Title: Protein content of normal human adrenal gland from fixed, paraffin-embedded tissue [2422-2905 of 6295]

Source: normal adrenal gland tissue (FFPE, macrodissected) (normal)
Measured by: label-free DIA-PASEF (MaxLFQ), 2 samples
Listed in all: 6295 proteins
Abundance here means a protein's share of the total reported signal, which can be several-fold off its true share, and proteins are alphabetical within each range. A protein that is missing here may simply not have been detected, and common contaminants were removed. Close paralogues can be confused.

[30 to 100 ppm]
AARS2; ACAD8; ACAP2; ACBD3; ACOX1; ACOX2; ACP6; ACSL4; ACYP2; ADAMTSL1; ADCK5; ADSS2; AEBP1; AGFG1; AGO1; AGPAT1; AIDA; AIF1; AKAP12; AKAP7; AKT1; ALG6; ALOX5AP; AMT; ANKRD20A4P/ANKRD20A8P/ANKRD20A2P/…; ANKS1A; ANPEP; ANXA3.
AP3S1; APOC3; ARFGAP1; ARHGAP17; ARHGAP18; ARHGEF1; ARL1; ARL2; ARMH3; ARMT1; ARNT; ARPC5; ARSB; ASL; ASNS; ATL2; ATN1; ATOX1; ATXN10; AVL9; BAX; BORCS6; BPHL; BRAT1; BST2; BZW1; C11orf68; C4A.
C8orf82; CA2; CACNA2D1; CADM4; CALM1/CALM2/CALM3; CAP2; CAPRIN1; CAV1; CCAR1; CCDC127; CCDC88A; CCT6B; CD2AP; CD34; CD74; CDH2; CDK11B/CDK11A; CEP89; CGN; CHD4; CHMP3; CHMP4A; CIAO3; CLEC3B; CLIC4; CMA1; CNNM3; CNOT3.
COLGALT1; COPG2; COPS5; COX17; COX7A2L; CPE; CPSF3; CPVL; CRK; CRMP1; CRYZL1; CSNK1A1; CSRP2; CST3; CTDP1; CTNNBL1; CTPS1; CTPS2; CTSC; CUL2; CYBC1; DAB2; DAP3; DCTN4; DDX27; DENND10; DMTN; DNAJC8.
DNM1; DOLPP1; DPT; DUSP23; DYNC2H1; DYNLRB1; ECPAS; ECSIT; EEIG1; EIF2AK2; EIF4A3; EIF4B; ELN; EPS15; EWSR1; EXOC4; EXOC8; F11R; FABP6; FAM107B; FARSA; FASTKD2; FBLN2; FBXO2; FBXO22; FKBP15; FKBP1A; FLII.
FMNL2; FMR1; FNTA; FOCAD; FOXK1; FXR2; G3BP2; GAMT; GAPVD1; GATM; GBF1; GCLM; GLUD2; GNG12; GOSR2; GPAA1; GPD1; GRAMD1B; GSTA3; GUK1; GYS1; H2BC1; HECTD3; HIGD2A; HLA-DMB; HMGN5; HMOX2; HNMT.
HSD3B7; HSPA2; IAH1; IFI16; IFIT1; IGBP1; IGKV3D-11/IGKV3-11; INF2; INTS10; IPO4; IRF2BPL; ISG15; ITGA5; ITGA6; ITPRID2; ITSN2; KCTD14; KDSR; KLC1; KLKB1; LANCL1; LANCL2; LARP1; LIMS1; LMF2; LSM3; LSM4; LSM6.
LXN; LZTFL1; MAN2B1; MAN2C1; MANF; MAP2; MARCHF5; MAVS; MBLAC2; MCCC1; MDP1; MEST; MFAP1; MICU2; MIGA2; MOB1B/MOB1A; MOCS2; MORC3; MOV10; MPP1; MRPL2; MRPL24; MRPL27; MRPL34; MRPL38; MRPL4; MRPL47; MRPL49.
MRPS11; MRPS14; MRPS15; MRPS18B; MRPS2; MRPS22; MRPS23; MRPS25; MRPS28; MRPS7; MSRB2; MT-CYB; MT-ND1; MT2A; MTHFD1L; MTOR; MTR; MYBBP1A; MYO6; NAA10; NAA50; NAE1; NARS2; NCOA7; NDRG3; NDUFA1; NDUFA8; NFKB1.
NHERF2; NISCH; NLRX1; NOP10; NPTN; NRP1; NT5E; NTMT1; NUDT4; NUMB; NUP205; NUP43; NUP54; OAS3; OCIAD2; OCRL; OLFML1; ORMDL2; OSGEP; Immunoglobulin gamma-1 heavy chain (P0DOX5); PAAF1; PAIP1; PAM16; PANK4; PAPSS1; PBDC1; PCSK2; PCYOX1L.
PDK2; PDS5B; PDXDC1; PFDN2; PHGDH; PHYHIPL; PHYKPL; PI4KA; PIN1; PIP5K1C; PISD; PITPNA; PLCB3; PLCG1; PLCG2; PLIN1; PLPBP; PLRG1; PLXNA3; PMVK; PNPLA2; PNPO; PPFIA1; PPIP5K2; PPME1; PPP1R12C; PPP1R9B; PPP2R5C.
PPP6C; PRAF2; PRKAB1; PRKAB2; PRKRA; PROCR; PRPF31; PRPS2; PSMB7; PSMB9; PSME3; PTGIS; PTGR3; PTPRS; PTRH1; PTTG1IP; QPCT; RAB12; RAB22A; RAB2B; RAB38; RAB3A; RAB5A; RAB5B; RABGGTB; RAD21; RANBP2; RAP1GAP.
RASSF5; RBKS; RBM15; RBM25; RBP4; RCC1; RECQL5; RELA; RIC8A; RNF213; ROCK1; ROCK2; RP2; RPA3; RPRD1B; RPS6KA1; RRP12; RRP36; RTF2; S100A6; SAFB2; SARM1; SCFD1; SCRIB; SDF4; SDSL; SERAC1; SERPINA5.
SERPINB8; SERPINF1; SF1; SF3A2; SH3GLB2; SH3PXD2B; SLC12A2; SLC24A2; SLC25A19; SLC25A36; SLC26A2; SLC27A2; SLC2A8; SLC3A2; SLK; SLTM; SMAD2; SMARCA2; SMARCC2; SNAPIN; SNCA; SNRPA; SNU13; SNX27; SNX9; SOD3; SPAG9; SPATA20.
SPG7; SPTA1; SRPK1; STAMBP; STARD10; STAU1; STK11IP; STRAP; STXBP3; SUN1; SURF1; SYAP1; SYNPO2; SYT1; TAF15; TAMM41; TAPBP; TARS3; TBC1D23; TBC1D2B; TBC1D5; TBC1D9B; TBK1; TBXAS1; TCHHL1; TEFM; TEX264; THSD4.
TIMM50; TIPRL; TLN2; TM9SF4; TMA7; TMBIM6; TMEM161A; TMEM192; TMEM30A; TMEM38B; TMEM65; TNS2; TOMM22; TOP2B; TOR1AIP2; TP53RK; TRAM1; TRIOBP; TRIQK; TRMT112; TRPV2; TTC38; TUBG1; TYMP; U2AF1; UBA3; UBA6; UBE2M.
UBFD1; UBQLN2; UFSP2; USP39; USP47; VAMP8; VCAN; VCPIP1; VIPAS39; VPS13A; VPS18; VPS25; VPS35L; VPS41; VPS4A; VPS51; VPS53; VTA1; VTI1A; VWA1; VWF; WARS2; WASL; WDFY1; WFS1; WNK1; XPO4; YAP1.
YIPF6; YTHDC1; YTHDF3; ZBTB20; ZC3H14; ZG16B; ZKSCAN1; ZNF512.